Oryza sativa LOC_Os03g14450 (phosphopyruvate hydratase) [Q10P35]

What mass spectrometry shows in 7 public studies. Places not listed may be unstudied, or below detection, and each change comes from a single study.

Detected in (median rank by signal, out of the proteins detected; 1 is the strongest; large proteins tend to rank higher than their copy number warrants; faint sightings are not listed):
  leaf (Oryza sativa with Magnaporthe oryzae) | #25 of 2300 (1 study)
  anther | #31 of 1700 (1 study)
  shoot | #440 of 4300 (1 study)
  shoot (Oryza sativa with Rhizoctonia solani) | #460 of 4300 (1 study)
  leaf (Oryza sativa with Schizotetranychus oryzae) | #180 of 510 (1 study)
  leaf | #410 of 2100 (4 studies, 63 to 680)
  cultured cells | #410 of 1900 (1 study)

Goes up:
  Schizotetranychus oryzae infestation vs control — leaves of greenhouse-grown Oryza sativa cv. Nipponbare plants — 1.6-fold (n=3)